# Plasmodium falciparum PF3D7_0820500, Protein transport protein YIF1, putative

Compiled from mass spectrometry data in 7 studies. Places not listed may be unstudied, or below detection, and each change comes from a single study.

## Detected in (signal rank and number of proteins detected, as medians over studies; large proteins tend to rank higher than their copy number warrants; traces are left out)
• gametocytes  #1200 of 4300 (1 study)
• cultured cells (Plasmodium falciparum with Homo sapiens)  #920 of 2500 (1 study)
• cultured cells  #1800 of 3800 (2 studies, 1400 to 2200)
• asexual blood stage (Plasmodium falciparum with Homo sapiens)  #2400 of 5900 (1 study)
• stage V gametocytes  #1500 of 2300 (1 study)

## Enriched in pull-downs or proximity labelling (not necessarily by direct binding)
• rapalog vs no rapalog (N-terminal miniTurbo) [streptavidin pull-downs from asynchronous blood-stage Plasmodium falciparum parasites with endogenously tagged AP1 mu subunit and N-terminally fused miniTurbo]: 2.6-fold (n=2)
• rapalog-induced miniTurbo recruitment to PfVAP vs no rapalog [streptavidin pull-downs from Plasmodium falciparum 3D7 blood-stage parasites expressing 2xFKBP-PfVAP and FRB-miniTurbo]: 3-fold (n=3)